# TG 46:4

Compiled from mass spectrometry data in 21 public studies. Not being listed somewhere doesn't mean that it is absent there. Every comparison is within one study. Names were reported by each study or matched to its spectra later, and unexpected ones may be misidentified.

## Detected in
  blood plasma (Homo sapiens) | 7 studies
  lung airways (Mus musculus) | 2 studies
  head (Drosophila melanogaster) | 1 study
  K562 cells (Homo sapiens) | 1 study
  feces (Homo sapiens) | 1 study
  subcutaneous adipose tissue (Homo sapiens) | 1 study
  visceral adipose tissue (Homo sapiens) | 1 study
  liver (Homo sapiens) | 1 study
  hepatocytes (Homo sapiens) | 1 study
  thyroid (Homo sapiens) | 1 study
  blood serum (Homo sapiens) | 1 study
  aortic valve (Homo sapiens) | 1 study
  ear skin (Mus musculus) | 1 study
  heart (Mus musculus) | 1 study
  inguinal adipose tissue (Mus musculus) | 1 study
  perigonadal adipose tissue (Mus musculus) | 1 study
  fruit (Solanum lycopersicum) | 1 study
  feces (microbial community with Homo sapiens) | 1 study

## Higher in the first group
  2 h after GLA-rich meal vs fasting baseline [blood plasma of healthy adults in a meal-challenge crossover study]: 11x (n=22)
  2 h after control fat meal vs fasting baseline [blood plasma of healthy adults in a meal-challenge crossover study]: 9.3x (n=20)
  2 h vs 0 h after a control-fat meal [blood plasma of healthy adult volunteers]: 7.3x (n=20)
  4 h vs 0 h after a control-fat meal [blood plasma of healthy adult volunteers]: 5.5x (n=20)
  2 h vs 0 h after a gamma-linolenic acid (borage oil) meal [blood plasma of healthy adult volunteers]: 7.8x (n=22)
  4 h vs 0 h after a gamma-linolenic acid (borage oil) meal [blood plasma of healthy adult volunteers]: 6.3x (n=22)
  2 h after control fat meal vs before the meal [blood plasma of healthy adults]: 8.1x (n=20)
  4 h after control fat meal vs before the meal [blood plasma of healthy adults]: 6.1x (n=20)
  2 h after GLA-rich borage oil meal vs before the meal [blood plasma of healthy adults]: 11x (n=22)
  4 h after GLA-rich borage oil meal vs before the meal [blood plasma of healthy adults]: 8.7x (n=22)
  2 h vs 0 h after control fat meal [blood plasma of healthy adults]: 6.3x (n=20)
  4 h vs 0 h after control fat meal [blood plasma of healthy adults]: 4.7x (n=20)
  2 h vs 0 h after gamma-linolenic acid fat meal [blood plasma of healthy adults]: 7.9x (n=22)
  4 h vs 0 h after gamma-linolenic acid fat meal [blood plasma of healthy adults]: 5.9x (n=22)
  4 h after GLA fat meal vs baseline [blood plasma of healthy adult volunteers]: 42x (n=22)
  2 h after control fat meal vs baseline [blood plasma of healthy adult volunteers]: 30x (n=20)
  4 h after control fat meal vs baseline [blood plasma of healthy adult volunteers]: 21x (n=20)
  2 h vs 0 h after control fat meal [blood plasma of healthy adult humans]: 16x (n=20)
  4 h vs 0 h after control fat meal [blood plasma of healthy adult humans]: 11x (n=20)
  2 h vs 0 h after gamma-linolenic acid fat meal [blood plasma of healthy adult humans]: 18x (n=22)
  4 h vs 0 h after gamma-linolenic acid fat meal [blood plasma of healthy adult humans]: 12x (n=22)
  2 h after control fat meal vs before the meal [blood plasma of healthy adults]: 32x (n=20)
  4 h after control fat meal vs before the meal [blood plasma of healthy adults]: 22x (n=20)
  2 h after GLA-rich borage oil meal vs before the meal [blood plasma of healthy adults]: 49x (n=22)
  4 h after GLA-rich borage oil meal vs before the meal [blood plasma of healthy adults]: 32x (n=22)
  exclusive enteral nutrition diet vs omnivore diet [stool of healthy adult volunteers]: 5.3x (n=10)
  ozone vs filtered air, saline-sensitized [microdissected lung airways of adult male BALB/c mice]: 1.6x (n=8)
  obese vs lean, visceral depot [visceral white adipose tissue pools from humans]: 2x (n=3)

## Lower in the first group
  Spade vs wild type at 10 weeks [ear skin of mice at 10 weeks of age]: 5.1x (n=3)
  house dust mite sensitization vs saline, filtered air [microdissected lung airways of adult male BALB/c mice]: 2.5x (n=8)